Bos taurus NRXN1 (Neurexin-1)

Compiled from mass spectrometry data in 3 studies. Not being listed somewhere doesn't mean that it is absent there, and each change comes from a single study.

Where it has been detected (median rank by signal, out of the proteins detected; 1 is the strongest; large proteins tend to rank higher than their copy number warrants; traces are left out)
arcuate nucleus — no. 790 of 4300 (1 study)
vitreous humor — no. 500 of 1200 (1 study)

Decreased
small extracellular vesicles isolated by ultracentrifugation from foetal bovine serum; heat inactivation after EV depletion vs no heat inactivation: 1.8× (n=3)
small extracellular vesicles isolated by ultracentrifugation from foetal bovine serum; heat inactivation after EV depletion vs heat inactivation before EV depletion: 1.7× (n=3)